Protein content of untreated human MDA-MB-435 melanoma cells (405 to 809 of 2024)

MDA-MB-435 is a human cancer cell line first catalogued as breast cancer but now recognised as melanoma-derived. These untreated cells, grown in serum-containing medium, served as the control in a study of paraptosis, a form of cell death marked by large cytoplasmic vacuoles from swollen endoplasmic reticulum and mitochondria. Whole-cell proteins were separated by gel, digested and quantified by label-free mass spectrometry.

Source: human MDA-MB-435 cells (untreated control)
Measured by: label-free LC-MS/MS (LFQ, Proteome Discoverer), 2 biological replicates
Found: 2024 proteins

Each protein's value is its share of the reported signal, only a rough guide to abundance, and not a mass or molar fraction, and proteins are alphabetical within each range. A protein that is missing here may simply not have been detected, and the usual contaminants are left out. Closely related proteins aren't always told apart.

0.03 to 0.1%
Gene	Accession	Name
ACAA2	P42765	3-ketoacyl-CoA thiolase, mitochondrial
ACLY	P53396	ATP-citrate synthase
ACSL4	O60488	Long-chain-fatty-acid--CoA ligase 4
ACTR2	P61160	Actin-related protein 2
ADNP	Q9H2P0	Activity-dependent neuroprotector homeobox protein
AGPS	O00116	Alkyldihydroxyacetonephosphate synthase, peroxisomal
ALYREF	Q86V81	THO complex subunit 4
ANXA3	P12429	Annexin A3
ATIC	P31939	Bifunctional purine biosynthesis protein ATIC
CCDC47	Q96A33	PAT complex subunit CCDC47
CORO1C	Q9ULV4	Coronin-1C
COX5A	P20674	Cytochrome c oxidase subunit 5A, mitochondrial
DEK	P35659	Protein DEK
EBNA1BP2	Q99848	Probable rRNA-processing protein EBP2
EIF3B	P55884	Eukaryotic translation initiation factor 3 subunit B
EIF3E	P60228	Eukaryotic translation initiation factor 3 subunit E
EIF4G1	Q04637	Eukaryotic translation initiation factor 4 gamma 1
ERLIN1	O75477	Erlin-1
ESYT1	Q9BSJ8	Extended synaptotagmin-1
ETFA	P13804	Electron transfer flavoprotein subunit alpha, mitochondrial
FEN1	P39748	Flap endonuclease 1
GDI2	P50395	Rab GDP dissociation inhibitor beta
GMPS	P49915	GMP synthase [glutamine-hydrolyzing]
GTF2I	P78347	General transcription factor II-I
H1-3	P16402	Histone H1.3
HEATR1	Q9H583	HEAT repeat-containing protein 1
HNRNPDL	O14979	Heterogeneous nuclear ribonucleoprotein D-like
HP1BP3	Q5SSJ5	Heterochromatin protein 1-binding protein 3
HSD17B10	Q99714	3-hydroxyacyl-CoA dehydrogenase type-2
ICAM1	P05362	Intercellular adhesion molecule 1
IDH2	P48735	Isocitrate dehydrogenase [NADP], mitochondrial
ITGB5	P18084	Integrin beta-5
KPNA2	P52292	Importin subunit alpha-1
MSH2	P43246	DNA mismatch repair protein Msh2
MTA2	O94776	Metastasis-associated protein MTA2
MTCH1	Q9NZJ7	Mitochondrial carrier homolog 1
MTHFD1	P11586	C-1-tetrahydrofolate synthase, cytoplasmic
NME2/NME1/NME2P1	P22392	Nucleoside diphosphate kinase B
NOL6	Q9H6R4	Nucleolar protein 6
NPC1	O15118	NPC intracellular cholesterol transporter 1
NUP205	Q92621	Nuclear pore complex protein Nup205
NUP98	P52948	Nuclear pore complex protein Nup98-Nup96
PLOD2	O00469	Procollagen-lysine,2-oxoglutarate 5-dioxygenase 2
PMPCA	Q10713	Mitochondrial-processing peptidase subunit alpha
PNN	Q9H307	Pinin
POLR2A	P24928	DNA-directed RNA polymerase II subunit RPB1
RAB11A/RAB11B	P62491	Ras-related protein Rab-11A
RBM25	P49756	RNA-binding protein 25
RCC1	P18754	Regulator of chromosome condensation
RPL11	P62913	Large ribosomal subunit protein uL5
RPL18	Q07020	Large ribosomal subunit protein eL18
RPL23A	P62750	Large ribosomal subunit protein uL23
RPS5	P46782	Small ribosomal subunit protein uS7
SDHA	P31040	Succinate dehydrogenase [ubiquinone] flavoprotein subunit, mitochondrial
SFXN3	Q9BWM7	Sideroflexin-3
SLC35B2	Q8TB61	Adenosine 3'-phospho 5'-phosphosulfate transporter 1
SRSF2	Q01130	Serine/arginine-rich splicing factor 2
STIP1	P31948	Stress-induced-phosphoprotein 1
SUCLG1	P53597	Succinate--CoA ligase [ADP/GDP-forming] subunit alpha, mitochondrial
SUN2	Q9UH99	SUN domain-containing protein 2
TAGLN2	P37802	Transgelin-2
TIMM44	O43615	Mitochondrial import inner membrane translocase subunit TIM44
TMPO	P42167	Lamina-associated polypeptide 2, isoforms beta/gamma

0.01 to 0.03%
Symbol	Accession	Name
AARS2	Q5JTZ9	Alanine--tRNA ligase, mitochondrial
ABCD1	P33897	ATP-binding cassette sub-family D member 1
ACAD9	Q9H845	Complex I assembly factor ACAD9, mitochondrial
ACOT7	O00154	Cytosolic acyl coenzyme A thioester hydrolase
ACOT9	Q9Y305	Acyl-coenzyme A thioesterase 9, mitochondrial
ACSL1	P33121	Long-chain-fatty-acid--CoA ligase 1
ACSL3	O95573	Fatty acid CoA ligase Acsl3
ACTA1/ACTC1/ACTA2/…	P68133	Actin, alpha skeletal muscle
ACTL6A	O96019	Actin-like protein 6A
ADAR	P55265	Double-stranded RNA-specific adenosine deaminase
ADGRG1	Q9Y653	Adhesion G-protein coupled receptor G1
ADRM1	Q16186	Proteasomal ubiquitin receptor ADRM1
ADSL	P30566	Adenylosuccinate lyase
AGK	Q53H12	Acylglycerol kinase, mitochondrial
AHNAK2	Q8IVF2	Protein AHNAK2
AKR1B1	P15121	Aldo-keto reductase family 1 member B1
ALDH9A1	P49189	4-trimethylaminobutyraldehyde dehydrogenase
AP2A1	O95782	AP-2 complex subunit alpha-1
AP2B1	P63010	AP-2 complex subunit beta
AP2M1	Q96CW1	AP-2 complex subunit mu
API5	Q9BZZ5	Apoptosis inhibitor 5
ARPC1B	O15143	Actin-related protein 2/3 complex subunit 1B
ASPH	Q12797	Aspartyl/asparaginyl beta-hydroxylase
ATL3	Q6DD88	Atlastin-3
ATP1B3	P54709	Sodium/potassium-transporting ATPase subunit beta-3
ATP2B4	P23634	Plasma membrane calcium-transporting ATPase 4
ATP5F1C	P36542	ATP synthase F(1) complex subunit gamma, mitochondrial
ATP5ME	P56385	ATP synthase F(0) complex subunit e, mitochondrial
ATP5MF	P56134	ATP synthase F(0) complex subunit f, mitochondrial
ATP6V1A	P38606	V-type proton ATPase catalytic subunit A
ATP6V1B2	P21281	V-type proton ATPase subunit B, brain isoform
ATXN2L	Q8WWM7	Ataxin-2-like protein
BCAP31	P51572	B-cell receptor-associated protein 31
BMS1	Q14692	Ribosome biogenesis protein BMS1 homolog
BOP1	Q14137	Ribosome biogenesis protein BOP1
BRIX1	Q8TDN6	Ribosome biogenesis protein BRX1 homolog
BSG	P35613	Basigin
CAP1	Q5T0R8	Adenylyl cyclase-associated protein
CAPRIN1	Q14444	Caprin-1
CAPZA1	P52907	F-actin-capping protein subunit alpha-1
CAPZB	P47756	F-actin-capping protein subunit beta
CARS1	P49589	Cysteine--tRNA ligase, cytoplasmic
CAT	P04040	Catalase
CBR1	P16152	Carbonyl reductase [NADPH] 1
CCAR1	Q8IX12	Cell division cycle and apoptosis regulator protein 1
CCDC86	Q9H6F5	Coiled-coil domain-containing protein 86
CCT6A	P40227	T-complex protein 1 subunit zeta
CD59	P13987	CD59 glycoprotein
CDK1	P06493	Cyclin-dependent kinase 1
CEBPZ	Q03701	CCAAT/enhancer-binding protein zeta
CGAS	Q8N884	Cyclic GMP-AMP synthase
CHTOP	Q9Y3Y2	Chromatin target of PRMT1 protein
CLIC1	O00299	Chloride intracellular channel protein 1
CLPTM1	O96005	Putative lipid scramblase CLPTM1
CLPX	O76031	ATP-dependent clpX-like chaperone, mitochondrial
COLGALT1	Q8NBJ5	Procollagen galactosyltransferase 1
COPA	P53621	Coatomer subunit alpha
COPG2	Q9UBF2	Coatomer subunit gamma-2
COX4I1	P13073	Cytochrome c oxidase subunit 4 isoform 1, mitochondrial
CPNE1	Q99829	Copine-1
CPNE3	O75131	Copine-3
CPOX	P36551	Oxygen-dependent coproporphyrinogen-III oxidase, mitochondrial
CPSF1	Q10570	Cleavage and polyadenylation specificity factor subunit 1
CPSF6	Q16630	Cleavage and polyadenylation specificity factor subunit 6
CPSF7	Q8N684	Cleavage and polyadenylation specificity factor subunit 7
CTBP1	Q13363	C-terminal-binding protein 1
CTNNB1	P35222	Catenin beta-1
CTNND1	O60716	Catenin delta-1
CTSA	P10619	Lysosomal protective protein
CTSB	P07858	Cathepsin B
CTTN	Q14247	Src substrate cortactin
CYB5R3	P00387	NADH-cytochrome b5 reductase 3
CYC1	P08574	Cytochrome c1, heme protein, mitochondrial
DARS1	P14868	Aspartate--tRNA ligase, cytoplasmic
DBN1	Q16643	Drebrin
DDRGK1	Q96HY6	DDRGK domain-containing protein 1
DDX1	Q92499	ATP-dependent RNA helicase DDX1
DDX23	Q9BUQ8	Probable ATP-dependent RNA helicase DDX23
DDX24	Q9GZR7	ATP-dependent RNA helicase DDX24
DDX39A	O00148	ATP-dependent RNA helicase DDX39A
DDX3X/DDX3Y	O00571	ATP-dependent RNA helicase DDX3X
DDX47	Q9H0S4	Probable ATP-dependent RNA helicase DDX47
DHCR7	Q9UBM7	7-dehydrocholesterol reductase
DHX16	O60231	Pre-mRNA-splicing factor ATP-dependent RNA helicase DHX16
DKC1	O60832	H/ACA ribonucleoprotein complex subunit DKC1
DLAT	P10515	Dihydrolipoyllysine-residue acetyltransferase component of pyruvate dehydrogenase complex, mitochondrial
DNAJA1	P31689	DnaJ homolog subfamily A member 1
DNAJC13	O75165	DnaJ homolog subfamily C member 13
DPYSL2/SDF2L1	Q16555	Dihydropyrimidinase-related protein 2
DUT	P33316	Deoxyuridine 5'-triphosphate nucleotidohydrolase, mitochondrial
DYNC1H1	Q14204	Cytoplasmic dynein 1 heavy chain 1
ECH1	Q13011	Delta(3,5)-Delta(2,4)-dienoyl-CoA isomerase, mitochondrial
EEF1A2	Q05639	Elongation factor 1-alpha 2
EEF1B2	P24534	Elongation factor 1-beta
EHD1	Q9H4M9	EH domain-containing protein 1
EIF2S1	P05198	Eukaryotic translation initiation factor 2 subunit 1
EIF3F	O00303	Eukaryotic translation initiation factor 3 subunit F
EIF3H	O15372	Eukaryotic translation initiation factor 3 subunit H
EIF3I	Q13347	Eukaryotic translation initiation factor 3 subunit I
EIF3L	Q9Y262	Eukaryotic translation initiation factor 3 subunit L
EIF6	P56537	Eukaryotic translation initiation factor 6
EMC1	Q8N766	ER membrane protein complex subunit 1
EMD	P50402	Emerin
EMG1	Q92979	Ribosomal RNA small subunit methyltransferase NEP1
EPHA2	P29317	Ephrin type-A receptor 2
EPHX1	P07099	Epoxide hydrolase 1
ERO1A	Q96HE7	ERO1-like protein alpha
ERP29	P30040	Endoplasmic reticulum resident protein 29
ERP44	Q9BS26	Endoplasmic reticulum resident protein 44
ESYT2	A0FGR8	Extended synaptotagmin-2
EWSR1	Q01844	RNA-binding protein EWS
EXOSC10	Q01780	Exosome complex component 10
FAF2	Q96CS3	FAS-associated factor 2
FARSB	Q9NSD9	Phenylalanine--tRNA ligase beta subunit
FKBP12-Exip3	Q1JUQ3	FK506 binding protein12
FTH1	P02794	Ferritin heavy chain
FUBP1	Q96AE4	Far upstream element-binding protein 1
FUBP3	Q96I24	Far upstream element-binding protein 3
G3BP1	Q13283	Ras GTPase-activating protein-binding protein 1
GALNT2	Q10471	Polypeptide N-acetylgalactosaminyltransferase 2
GARS1	P41250	Glycine--tRNA ligase
GHITM	Q9H3K2	Growth hormone-inducible transmembrane protein
GLG1	Q92896	Golgi apparatus protein 1
GLS	O94925	Glutaminase kidney isoform, mitochondrial
GNA11/GNA14	P29992	Guanine nucleotide-binding protein subunit alpha-11
GNAI2	P04899	Guanine nucleotide-binding protein G(i) subunit alpha-2
GNL3	Q9BVP2	Guanine nucleotide-binding protein-like 3
GPNMB	Q14956	Transmembrane glycoprotein NMB
H2AX	P16104	Histone H2AX
HACD2	Q6Y1H2	Very-long-chain (3R)-3-hydroxyacyl-CoA dehydratase 2
HEXB	P07686	Beta-hexosaminidase subunit beta
HMGB1	P09429	High mobility group protein B1
HSD17B12	Q53GQ0	Very-long-chain 3-oxoacyl-CoA reductase
HSD17B4	P51659	Peroxisomal multifunctional enzyme type 2
HSDL2	Q6YN16	Hydroxysteroid dehydrogenase-like protein 2
HSPA1	A8K5I0	Heat shock 70 kDa protein 1/2
HUWE1	Q7Z6Z7	E3 ubiquitin-protein ligase HUWE1
IARS1	P41252	Isoleucine--tRNA ligase, cytoplasmic
IPO5	O00410	Importin-5
IPO7	O95373	Importin-7
ITGAV	P06756	Integrin alpha-V
KARS1	Q15046	Lysine--tRNA ligase
KIF4A	O95239	Chromosome-associated kinesin KIF4A
KTN1	Q86UP2	Kinectin
LAMC1	P11047	Laminin subunit gamma-1
LAP3	P28838	Cytosol aminopeptidase
LEMD2	Q8NC56	LEM domain-containing protein 2
LUC7L2/FMC1	Q9Y383	Putative RNA-binding protein Luc7-like 2
MAGED2	Q9UNF1	Melanoma-associated antigen D2
MAT2A	P31153	S-adenosylmethionine synthase isoform type-2
MBOAT7	Q96N66	Membrane-bound acylglycerophosphatidylinositol O-acyltransferase MBOAT7
MDC1	Q14676	Mediator of DNA damage checkpoint protein 1
MDH1	P40925	Malate dehydrogenase, cytoplasmic
ME2	P23368	NAD-dependent malic enzyme, mitochondrial
MELTF	P08582	Melanotransferrin
MRPS22	P82650	Small ribosomal subunit protein mS22
MSH6	P52701	DNA mismatch repair protein Msh6
MTCH2	Q9Y6C9	Mitochondrial carrier homolog 2
MTREX	P42285	Exosome RNA helicase MTR4
MVP	Q14764	Major vault protein
NAGA	P17050	Alpha-N-acetylgalactosaminidase
NCLN	Q969V3	BOS complex subunit NCLN
NDUFS2	O75306	NADH dehydrogenase [ubiquinone] iron-sulfur protein 2, mitochondrial
NDUFV1	P49821	NADH dehydrogenase [ubiquinone] flavoprotein 1, mitochondrial
NIBAN2	Q96TA1	Protein Niban 2
NOC3L	Q8WTT2	Nucleolar complex protein 3 homolog
NOM1	Q5C9Z4	Nucleolar MIF4G domain-containing protein 1
NPEPPS	P55786	Puromycin-sensitive aminopeptidase
NSF	P46459	Vesicle-fusing ATPase
NSFL1C	Q9UNZ2	NSFL1 cofactor p47
NT5E	P21589	5'-nucleotidase
NUDC	Q9Y266	Nuclear migration protein nudC
NUP153	P49790	Nuclear pore complex protein Nup153
NUP155	O75694	Nuclear pore complex protein Nup155
NUP160	Q12769	Nuclear pore complex protein Nup160
NUP35	Q8NFH5	Nucleoporin NUP35
NUP88	Q99567	Nuclear pore complex protein Nup88
OGFR	Q9NZT2	Opioid growth factor receptor
OLA1	Q9NTK5	Obg-like ATPase 1
OXA1L	Q15070	Mitochondrial inner membrane protein OXA1L
OXCT1	P55809	Succinyl-CoA:3-ketoacid coenzyme A transferase 1, mitochondrial
PABPN1	Q86U42	Polyadenylate-binding protein 2
PAICS	P22234	Bifunctional phosphoribosylaminoimidazole carboxylase/phosphoribosylaminoimidazole succinocarboxamide synthetase
PAK2	Q13177	Serine/threonine-protein kinase PAK 2
PALM2AKAP2	Q9Y2D5	PALM2-AKAP2 fusion protein
PC	P11498	Pyruvate carboxylase, mitochondrial
PCBP2	Q15366	Poly(rC)-binding protein 2
PDCD6IP	Q8WUM4	Programmed cell death 6-interacting protein
PDHX	O00330	Pyruvate dehydrogenase protein X component, mitochondrial
PGAM1/PGAM2	P18669	Phosphoglycerate mutase 1
PGAM5	Q96HS1	Serine/threonine-protein phosphatase PGAM5, mitochondrial
PHIP	Q8WWQ0	PH-interacting protein
PITRM1	Q5JRX3	Presequence protease, mitochondrial
PODXL	O00592	Podocalyxin
POGLUT3	Q7Z4H8	Protein O-glucosyltransferase 3
POLR1A	O95602	DNA-directed RNA polymerase I subunit RPA1
POP1	Q99575	Ribonucleases P/MRP protein subunit POP1
PPIB	P23284	Peptidyl-prolyl cis-trans isomerase B
PPM1G	O15355	Protein phosphatase 1G
PPP1CA	P62136	Serine/threonine-protein phosphatase PP1-alpha catalytic subunit
PRDX2	P32119	Peroxiredoxin-2
PRKAR1A	P10644	cAMP-dependent protein kinase type I-alpha regulatory subunit
PRKCA	P17252	Protein kinase C alpha type
PRMT1	Q99873	Protein arginine N-methyltransferase 1
PRPF3	O43395	U4/U6 small nuclear ribonucleoprotein Prp3
PSMA1	P25786	Proteasome subunit alpha type-1
PSMA4	P25789	Proteasome subunit alpha type-4
PSMA5	P28066	Proteasome subunit alpha type-5
PSMC1	P62191	26S proteasome regulatory subunit 4
PSMC4	P43686	26S proteasome regulatory subunit 6B
PSMC6	P62333	26S proteasome regulatory subunit 10B
PSMD12	O00232	26S proteasome non-ATPase regulatory subunit 12
PSMD3	O43242	26S proteasome non-ATPase regulatory subunit 3
PSMD4	P55036	26S proteasome non-ATPase regulatory subunit 4
PSME3	P61289	Proteasome activator complex subunit 3
PSPC1	Q8WXF1	Paraspeckle component 1
PTMA	P06454	Prothymosin alpha
PTPN1	P18031	Tyrosine-protein phosphatase non-receptor type 1
PUF60	Q9UHX1	Poly(U)-binding-splicing factor PUF60
PYCR2	Q96C36	Pyrroline-5-carboxylate reductase 2
PYGB	P11216	Glycogen phosphorylase, brain form
RAB1A	P62820	Ras-related protein Rab-1A
RAB1B/RAB1C	Q9H0U4	Ras-related protein Rab-1B
RAB5C	P51148	Ras-related protein Rab-5C
RAB7A	P51149	Ras-related protein Rab-7a
RAC2	P15153	Ras-related C3 botulinum toxin substrate 2
RAD50	Q92878	DNA repair protein RAD50
RAN	P62826	GTP-binding nuclear protein Ran
RANGAP1	P46060	Ran GTPase-activating protein 1
RARS1	P54136	Arginine--tRNA ligase, cytoplasmic
RBBP7	Q16576	Histone-binding protein RBBP7
RBM15	Q96T37	RNA-binding protein 15
RBM28	Q9NW13	RNA-binding protein 28
RBM39	Q14498	RNA-binding protein 39
RBM4/RBM4B	Q9BWF3	RNA-binding protein 4
RDX	P35241	Radixin
RECQL	P46063	ATP-dependent DNA helicase Q1
RHOT2	Q8IXI1	Mitochondrial Rho GTPase 2
RNF20	Q5VTR2	E3 ubiquitin-protein ligase BRE1A
RNH1	P13489	Ribonuclease inhibitor
RPA1	P27694	Replication protein A 70 kDa DNA-binding subunit
RPL10A	P62906	Large ribosomal subunit protein uL1
RPL15	P61313	Large ribosomal subunit protein eL15
RPL24	P83731	Large ribosomal subunit protein eL24
RPL27A	P46776	Large ribosomal subunit protein uL15
RPL30	P62888	Large ribosomal subunit protein eL30
RPL31	P62899	Large ribosomal subunit protein eL31
RPL37	P61927	Large ribosomal subunit protein eL37
RPN2	P04844	Dolichyl-diphosphooligosaccharide--protein glycosyltransferase subunit 2
RPS16	P62249	Small ribosomal subunit protein uS9
RPS19	P39019	Small ribosomal subunit protein eS19
RPS20	P60866	Small ribosomal subunit protein uS10
RPS27/RPS27L	P42677	Small ribosomal subunit protein eS27
RRP1	P56182	Ribosomal RNA processing protein 1 homolog A
RRP1B	Q14684	Ribosomal RNA processing protein 1 homolog B
RRP9	O43818	U3 small nucleolar RNA-interacting protein 2
RRS1	Q15050	Ribosome biogenesis regulatory protein homolog
S100A11	P31949	Protein S100-A11
SAFB	Q15424	Scaffold attachment factor B1
SAFB2	Q14151	Scaffold attachment factor B2
SARNP	P82979	SAP domain-containing ribonucleoprotein
SART3	Q15020	Spliceosome associated factor 3, U4/U6 recycling protein
SCAMP3	O14828	Secretory carrier-associated membrane protein 3
SEC22B	O75396	Vesicle-trafficking protein SEC22b
SEC24C	P53992	Protein transport protein Sec24C
SEC61A1/SEC61A2	P61619	Protein transport protein Sec61 subunit alpha isoform 1
SEC61B	P60468	Protein transport protein Sec61 subunit beta
SEC62	Q99442	Translocation protein SEC62
SEPTIN7	Q16181	Septin-7
SF3A2	Q15428	Splicing factor 3A subunit 2
SF3A3	Q12874	Splicing factor 3A subunit 3
SFXN1	Q9H9B4	Sideroflexin-1
SGSH	P51688	N-sulphoglucosamine sulphohydrolase
SLC16A1	P53985	Monocarboxylate transporter 1
SLC25A12	O75746	Electrogenic aspartate/glutamate antiporter SLC25A12, mitochondrial
SLC25A13	Q9UJS0	Electrogenic aspartate/glutamate antiporter SLC25A13, mitochondrial
SLC25A22	Q9H936	Mitochondrial glutamate carrier 1
SLC25A24	Q6NUK1	Mitochondrial adenyl nucleotide antiporter SLC25A24
SLC2A1	P11166	Solute carrier family 2, facilitated glucose transporter member 1
SLC39A7	Q92504	Zinc transporter SLC39A7
SLC43A3	Q8NBI5	Equilibrative nucleobase transporter 1
SLTM	Q9NWH9	SAFB-like transcription modulator
SMARCA4	P51532	SWI/SNF-related matrix-associated actin-dependent regulator of chromatin subfamily A member 4
SMARCC1	Q92922	SWI/SNF complex subunit SMARCC1
SMARCC2	Q8TAQ2	SWI/SNF complex subunit SMARCC2
SMC4	Q9NTJ3	Structural maintenance of chromosomes protein 4
SMCHD1	A6NHR9	Structural maintenance of chromosomes flexible hinge domain-containing protein 1
SMU1	Q2TAY7	WD40 repeat-containing protein SMU1
SNRPA1	P09661	U2 small nuclear ribonucleoprotein A'
SNRPB2	P08579	U2 small nuclear ribonucleoprotein B''
SON	P18583	Protein SON
SPCS2	Q15005	Signal peptidase complex subunit 2
SRPRA	P08240	Signal recognition particle receptor subunit alpha
SRPRB	Q9Y5M8	Signal recognition particle receptor subunit beta
SRRM1	Q8IYB3	Serine/arginine repetitive matrix protein 1
SSBP1	Q04837	Single-stranded DNA-binding protein, mitochondrial
STAU1	O95793	Double-stranded RNA-binding protein Staufen homolog 1
STEAP3	Q658P3	Metalloreductase STEAP3
STOM	P27105	Stomatin
SUCLA2	Q9P2R7	Succinate--CoA ligase [ADP-forming] subunit beta, mitochondrial
SUPT5H	O00267	Transcription elongation factor SPT5
SYNE3	Q6ZMZ3	Nesprin-3
TAF15	Q92804	TATA-binding protein-associated factor 2N
TAPBP	O15533	Tapasin
TARS1	P26639	Threonine--tRNA ligase 1, cytoplasmic
TBL3	Q12788	Transducin beta-like protein 3
TCERG1	O14776	Transcription elongation regulator 1
TEX264	Q9Y6I9	Testis-expressed protein 264
TIMM50	Q3ZCQ8	Mitochondrial import inner membrane translocase subunit TIM50
TJP2	Q9UDY2	Tight junction protein 2
TMEM245	Q9H330	Transmembrane protein 245
TMEM43	Q9BTV4	Transmembrane protein 43
TMX1	Q9H3N1	Thioredoxin-related transmembrane protein 1
TOMM40	O96008	Mitochondrial import receptor subunit TOM40 homolog
TOR1AIP1	Q5JTV8	Torsin-1A-interacting protein 1
TPX2	Q9ULW0	Targeting protein for Xklp2
TRMT6	Q9UJA5	tRNA (adenine(58)-N(1))-methyltransferase non-catalytic subunit TRM6
TSR1	Q2NL82	Pre-rRNA-processing protein TSR1 homolog
TXNRD2	Q9NNW7	Thioredoxin reductase 2, mitochondrial
U2AF2	P26368	Splicing factor U2AF 65 kDa subunit
U2SURP	O15042	U2 snRNP-associated SURP motif-containing protein
UBA2	Q9UBT2	SUMO-activating enzyme subunit 2
UBAP2L	Q14157	Ubiquitin-associated protein 2-like
UBTF	P17480	Nucleolar transcription factor 1
UBXN4	Q92575	UBX domain-containing protein 4
UFL1	O94874	E3 UFM1-protein ligase 1
UHRF1	Q96T88	E3 ubiquitin-protein ligase UHRF1
USP5	P45974	Ubiquitin carboxyl-terminal hydrolase 5
UTP14A	Q9BVJ6	U3 small nucleolar RNA-associated protein 14 homolog A
UTP18	Q9Y5J1	U3 small nucleolar RNA-associated protein 18 homolog
VAPB	O95292	Vesicle-associated membrane protein-associated protein B/C
VAT1	Q99536	Synaptic vesicle membrane protein VAT-1 homolog
VDAC3	Q9Y277	Non-selective voltage-gated ion channel VDAC3
WDR12	Q9GZL7	Ribosome biogenesis protein WDR12
WDR18	Q9BV38	WD repeat-containing protein 18
WDR36	Q8NI36	WD repeat-containing protein 36
YLPM1	P49750	YLP motif-containing protein 1
YWHAG	P61981	14-3-3 protein gamma
YWHAH	Q04917	14-3-3 protein eta
ZMPSTE24	O75844	CAAX prenyl protease 1 homolog
ZNF326	Q5BKZ1	DBIRD complex subunit ZNF326
ZYX	Q15942	Zyxin